== Sus scrofa LAMP1, Lysosomal associated membrane protein 1 ==

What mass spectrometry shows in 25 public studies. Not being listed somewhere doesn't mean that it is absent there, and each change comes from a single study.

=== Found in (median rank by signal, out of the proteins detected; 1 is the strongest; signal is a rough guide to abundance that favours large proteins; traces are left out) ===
pancreatic ductal organoids  #340 of 8300 (1 study)
glomerulus  #240 of 1400 (1 study)
ileal contents  #130 of 270 (1 study)
distal colon  #470 of 3200 (1 study)
stomach fundus  #410 of 2400 (1 study)
peripheral blood mononuclear cells  #500 of 2800 (1 study)
ileum  #570 of 3300 (1 study)
pancreas  #820 of 6500 (2 studies, 680 to 970)
kidney  #650 of 3300 (1 study)
IPEC-J2 cells  #550 of 2000 (1 study)
lung  #870 of 4600 (1 study)
proximal colon  #770 of 3500 (1 study)
IPEC-J2 cells (Sus scrofa with Salmonella enterica)  #620 of 2100 (1 study)
cecum  #830 of 3500 (1 study)
duodenum  #930 of 3500 (1 study)
stomach pylorus  #930 of 3000 (1 study)
jejunum  #1100 of 3500 (1 study)
anterior pituitary cells  #1500 of 6400 (1 study)
sperm  #840 of 1700 (1 study)
airway leukocytes  #1000 of 2400 (1 study)
liver  #1600 of 5600 (1 study)
lung  #1400 of 4200 (2 studies, 1200 to 1600)
breast  #1100 of 2200 (1 study)
fermented sausage (Sus scrofa with Lactococcus lactis)  #1100 of 1900 (1 study)
endometrium  #1900 of 5100 (1 study)
lung lower lobe  #1600 of 3200 (1 study)
left atrium  #2100 of 5200 (1 study)
right atrium  #2100 of 5200 (1 study)
left ventricle  #2100 of 5000 (1 study)
right ventricle  #2200 of 5000 (1 study)
lung upper lobe  #1700 of 2900 (1 study)
longissimus dorsi muscle  #2400 of 5100 (1 study)
granulosa cells  #2300 of 3700 (2 studies, 2000 to 2600)
caudate nucleus  #2900 of 5100 (1 study)

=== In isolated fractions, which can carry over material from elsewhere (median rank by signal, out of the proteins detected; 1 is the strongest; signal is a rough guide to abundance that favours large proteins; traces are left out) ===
gastric parietal cells, stimulation-associated vesicles  #580 of 2400 (1 study)

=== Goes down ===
6 months vs 0 months old, large-body Lijiang pigs — longissimus dorsi muscle of large-body Lijiang pigs — 1.7-fold (n=3)